**Clstn1 – Calsyntenin-1 in Mus musculus**

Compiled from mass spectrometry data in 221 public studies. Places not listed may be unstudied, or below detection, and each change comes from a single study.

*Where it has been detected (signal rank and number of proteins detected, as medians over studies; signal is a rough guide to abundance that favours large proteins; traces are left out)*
• amniotic fluid — no. 59 of 530 (1 study)
• cerebrospinal fluid — no. 92 of 900 (8 studies, middle half 74 to 98)
• brain interstitial fluid — no. 230 of 510 (1 study)
• blood plasma — no. 520 of 1700 (2 studies, 480 to 560)
• thalamus — no. 1400 of 8800 (1 study)
• prefrontal cortex — no. 1300 of 5600 (4 studies, 1100 to 1600)
• dentate gyrus — no. 1200 of 4700 (1 study)
• ascites — no. 690 of 1500 (2 studies, 590 to 780)
• frontal cortex — no. 1500 of 5400 (2 studies, 1400 to 1600)
• forebrain excitatory neurons — no. 1400 of 4700 (1 study)
• corpus callosum — no. 1500 of 5100 (2 studies, 1400 to 1600)
• cerebral cortex — no. 1500 of 5000 (13 studies, middle half 1200 to 1800)
• striatum — no. 1600 of 5700 (7 studies, 1400 to 2700)
• cortico-hippocampal neurons — no. 1400 of 3800 (1 study)
• cortex — no. 1500 of 4200 (3 studies, 950 to 2100)
• cerebellum — no. 2000 of 6300 (6 studies, 1600 to 3100)
• ventral tegmental area — no. 1400 of 3200 (1 study)
• nucleus accumbens — no. 1900 of 5400 (1 study)
• olfactory bulb — no. 1900 of 5200 (2 studies)
• brain — no. 1900 of 5400 (39 studies, middle half 1500 to 2300)
• embryo head — no. 2300 of 7400 (1 study)
• midbrain — no. 2000 of 5100 (1 study)
• astrocytes — no. 2200 of 6200 (1 study)
• hypothalamus — no. 2200 of 6200 (6 studies, 1500 to 2600)
• hippocampus — no. 2000 of 4500 (33 studies, middle half 1700 to 2200)
• retina — no. 2500 of 6100 (5 studies, 2100 to 3400)
• sciatic nerve — no. 2700 of 6700 (4 studies, 2500 to 3600)
• thoracic aorta — no. 3000 of 7900 (1 study)
• ML-1 cells — no. 2800 of 7000 (1 study)
• aorta — no. 2300 of 4600 (2 studies, 1700 to 2900)
• saliva — no. 1800 of 2700 (1 study)
• hippocampal CA pyramidal cell layer — no. 2300 of 3800 (1 study)
• embryonic cerebral cortex — no. 2900 of 6200 (2 studies, 2300 to 3500)
• nucleus pulposus — no. 2500 of 4300 (1 study)
• NSC-34 cells — no. 3000 of 6300 (1 study)
• podocytes — no. 3400 of 7400 (1 study)
• cultured hippocampal neurons — no. 2700 of 4400 (1 study)
• dorsal root ganglion — no. 3600 of 7900 (3 studies, 2500 to 4000)
• primary neurons — no. 3900 of 9200 (1 study)
• testis — no. 4000 of 9500 (2 studies, 3500 to 4500)
• pancreatic islets — no. 3800 of 8400 (3 studies, 3500 to 5900)
• neocortex — no. 3000 of 5100 (1 study)
• neuroblastoma tumor — no. 3800 of 8200 (2 studies, 3400 to 4200)
• forebrain — no. 3700 of 7600 (1 study)
• anterior presomitic mesoderm — no. 3800 of 7500 (1 study)
• neural retina — no. 3400 of 6200 (2 studies, 2900 to 3900)
• hippocampal neurons — no. 3800 of 7300 (2 studies, 3200 to 4400)
• cortical neurons — no. 3800 of 6900 (3 studies, 3200 to 4000)
• spinal cord stem cell cultures — no. 4000 of 7700 (1 study)
• microglia — no. 3600 of 6300 (5 studies, 2100 to 4100)
• somites — no. 4000 of 7500 (1 study)
• posterior presomitic mesoderm — no. 4000 of 7400 (1 study)
• proximal colon — no. 3700 of 5900 (1 study)
• lung — no. 4400 of 8300 (2 studies, 3900 to 5000)
• large intestine — no. 4200 of 7300 (1 study)
• cortical astrocytes — no. 4000 of 6500 (1 study)
• NIH-3T3 cells — no. 3800 of 5700 (1 study)
• distal colon — no. 4000 of 6000 (1 study)
• tenocytes — no. 4100 of 6200 (1 study)
• blood myeloid cells — no. 4100 of 6000 (1 study)
• embryonic fibroblasts — no. 4800 of 7700 (5 studies, 1200 to 5300)
• pancreas — no. 5000 of 7900 (1 study)
• brain endothelial cells — no. 4800 of 7200 (1 study)
• stomach — no. 4900 of 7100 (1 study)
• colon — no. 5900 of 9400 (2 studies, 5700 to 6200)

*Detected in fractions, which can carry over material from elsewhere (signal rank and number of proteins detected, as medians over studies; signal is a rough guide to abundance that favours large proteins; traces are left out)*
• primary neurons, culture medium — no. 4 of 470 (1 study)
• prostate organoids, culture medium — no. 5 of 310 (1 study)
• SCLC cells, extracellular vesicles — no. 70 of 2300 (1 study)
• pancreatic cancer cell lines, culture medium — no. 39 of 650 (1 study)
• embryonic fibroblasts, culture medium — no. 74 of 2300 (2 studies, 58 to 90)
• reprogrammed hepatocytes, culture medium — no. 64 of 1700 (1 study)
• 8661 pancreatic cancer cells, culture medium — no. 81 of 2600 (1 study)
• 9091 pancreatic cancer cells, culture medium — no. 86 of 2700 (1 study)
• Melan-a cells, culture medium — no. 53 of 850 (1 study)
• keratinocytes, culture medium — no. 37 of 330 (1 study)
• brain endothelial cells, culture medium — no. 94 of 2000 (1 study)
• cortical cultures, culture medium — no. 110 of 2500 (1 study)
• Tm1 cells, culture medium — no. 68 of 940 (1 study)
• cerebrospinal fluid, depleted of abundant proteins — no. 49 of 220 (1 study)
• astrocytes, culture medium — no. 210 of 3400 (1 study)
• pancreatic cancer cells, culture medium — no. 190 of 2800 (1 study)
• MC38 cells, culture medium — no. 160 of 1800 (1 study)
• 3T3-J2 fibroblasts, culture medium — no. 190 of 1100 (1 study)
• cancer-associated fibroblasts, culture medium — no. 390 of 3400 (1 study)
• C2C12 myotubes, culture medium — no. 340 of 1200 (1 study)
• cortical cultures, culture medium (Mus musculus with Human alphaherpesvirus 1) — no. 540 of 2600 (1 study)
• cerebral cortex, synaptosomes — no. 900 of 4800 (1 study)
• brain, extracellular vesicles — no. 810 of 3700 (1 study)
• bone marrow neutrophils, neutrophil extracellular traps (Mus musculus with SFTS virus) — no. 980 of 4200 (1 study)
• hippocampus, synaptosomes — no. 1200 of 4800 (1 study)
• striatum, synaptosomes — no. 1700 of 7800 (1 study)
• cerebral cortex, cytosol — no. 1700 of 8200 (1 study)
• hippocampus, cytosol — no. 2100 of 7800 (1 study)
• cerebral cortex, synaptoneurosomes — no. 2400 of 8600 (1 study)

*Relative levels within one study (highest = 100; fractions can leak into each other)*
• brain 100, kidney 29, liver 16
• brain 100, kidney 40, liver 32
• brain 100, lung 43, small intestine 40, large intestine 37, down to stomach 34
• sciatic nerve 100, dorsal spinal cord 69, dorsal root ganglion 60
• fractions of neural stem cells: cytosol 100, whole 81, nucleus 42
• fractions of 4T1 cells: motile vesicles 100, 2800 g pellet 66, small extracellular vesicles 30, blebbisomes 29, down to large extracellular vesicles 25

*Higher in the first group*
• low-quality vs standard-quality feeder layer, medium at 6 h [conditioned medium of lethally irradiated mouse 3T3-J2 fibroblast feeder cells]: 2.9x (n=3)
• low-quality vs standard-quality feeder layer, medium at 16 h [conditioned medium of lethally irradiated mouse 3T3-J2 fibroblast feeder cells]: 3.1x (n=3)
• insulin (10 nM, 6 h) vs untreated [conditioned serum-free medium of differentiated C2C12 myotubes]: 2x (n=5)
• Acly shRNA knockdown vs control [mouse C3H10T1/2 cells]: 2.3x (n=3)
• Dmxl1 and Dmxl2 double knockout vs control sgRNA [conditioned Opti-MEM medium (secretome) of doxycycline-induced Cas9 mouse embryonic fibroblasts]: 3.7x (n=5)
• osmotic stress (sucrose 450 mosm/L, 24 h) vs control medium, both Bpgm knockdown [mouse embryonic fibroblast (MEF) cells]: 3.5x (n=5)
• Cln3Δex7/8 homozygous vs control, at 12 months of age [acutely isolated (CD11b MACS) microglia from mice]: 1.7x (n=4)
• E17 vs E15.5 [polysome fraction from neocortex of CD-1 mice]: quantified only in E17 (n=3)
• iRhom1 knockout vs wild type [secretome of primary mouse neurons in culture]: 1.8x (n=6)

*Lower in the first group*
• trametinib plus nintedanib (3 days) vs untreated [secreted proteins in concentrated culture supernatant of mouse 9091 pancreatic cancer cells]: 2.4x (n=3)
• trametinib plus nintedanib (7 days) vs untreated [secreted proteins in concentrated culture supernatant of mouse 9091 pancreatic cancer cells]: 2x (n=3)
• day 15 vs day 13 [amniotic fluid of mouse fetuses]: 1.7x (n=3)
• 18 months vs 3 months of age, A30P transgenic [cerebrospinal fluid of mice]: 1.7x (n=6)
• wild-type C. rodentium-attached cells (6 dpi) vs uninfected [EpCAM+ colonic epithelial cells sorted from distal colon of C57BL/6 mice]: 1.3x (n=3)
• CRM12 C. rodentium-attached cells (6 dpi) vs uninfected [EpCAM+ colonic epithelial cells sorted from distal colon of C57BL/6 mice]: 1.3x (n=3)
• 200 nM halofuginone (5 h) vs untreated, in eIF2α S/S cells [mouse embryonic fibroblasts with wild-type eIF2α (S/S)]: 2.2x (n=2)
• 200 nM halofuginone (5 h) vs untreated, in eIF2α A/A cells [mouse embryonic fibroblasts with non-phosphorylatable eIF2α (S51A, A/A)]: 2.5x (n=2)
• Elp3 knockout vs control, both with 50 nM rapamycin [mouse EPP2 pancreatic cancer cells with doxycycline-induced Cas9]: 1.6x (n=5)
• 50 nM rapamycin (40 h) vs DMSO in Ctu1 knockout cells [mouse EPP2 pancreatic cancer cells with doxycycline-induced Cas9]: 1.6x (n=5)
• Ndufs4 knockout vs non-targeting control [allograft tumors of mouse melanoma cells grown in C57BL/6 mice]: 1.4x (n=4)
• APP NL-G-F knock-in vs wild type, 6 months old [CD11b-positive microglia isolated from cerebrum of mice]: 1.7x (n=3)
• APP NL-G-F knock-in vs wild type, 12 months old [CD11b-positive microglia isolated from cerebrum of mice]: 2.6x (n=3)
• beta-cell Vps41 knockout vs floxed control [pancreatic islets of female mice]: 1.9x (n=3)
• repeated LPS stimulation (LPS-tolerant) vs untreated [serum-free culture medium (secretome) of mouse RAW264.7 macrophages]: 5.1x (n=4)
• repeated LPS stimulation (LPS-tolerant) vs single LPS stimulation [serum-free culture medium (secretome) of mouse RAW264.7 macrophages]: 3.4x (n=4)

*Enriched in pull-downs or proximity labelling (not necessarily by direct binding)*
• light irradiation (100 mA) vs no light [biotin-labeled proteins enriched from mouse cerebellum after in vivo photo-proximity labeling with GRID2 nanobody Nb381-DBF and labeling reagent 3 (Hyd-PEG4-dBt)]: 3.6x (n=2)
• light irradiation (50 mA) vs no light [biotin-labeled proteins enriched from mouse cerebellum after in vivo photo-proximity labeling with GRID2 nanobody Nb381-DBF and labeling reagent 3 (Hyd-PEG4-dBt)]: 2.4x (n=2)
• TurboID pull-down vs general negative control [TurboID streptavidin pull-downs from mouse embryonic fibroblast cells]: 2.8x (n=5)
• anti-α1 IP vs anti-Gria2/3 control IP [immunoprecipitates from mouse hippocampus extract]: 3.8x (n=4)
• anti-α1 IP vs anti-Gria2/3 control IP [immunoprecipitates from mouse olfactory bulb extract]: quantified only in OB α1 IP (n=4)

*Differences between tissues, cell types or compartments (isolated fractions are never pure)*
• MoVes vs small EVs [extracellular vesicles from mouse 4T1 breast cancer cells]: 3.7x higher (n=3)
• MoVes vs large EVs [extracellular vesicles from mouse 4T1 breast cancer cells]: 3.4x higher (n=3)
• brain capillary fraction vs whole brain lysate [Mus musculus]: 1.9x lower (n=4)
• isolated brain endothelial cells vs full brain tissue [Mus musculus]: 3.5x lower (n=4)
• cerebellum vs hippocampus, males [Mus musculus synaptic membranes]: 1.7x lower (n=4)
• cerebellum vs frontal cortex [Mus musculus]: 1.7x lower (n=8)
• kidney vs brain [Mus musculus]: 3.5x lower (n=2)
• kidney vs brain [Mus musculus]: 2.6x lower (n=2)
• liver vs brain [Mus musculus]: 6.3x lower (n=2)
• liver vs brain [Mus musculus]: 3.1x lower (n=2)
• nucleus vs whole cell input [mouse neural stem cells]: 1.9x lower (n=4)
• nucleus vs cytosol [mouse neural stem cells]: 2.4x lower (n=4)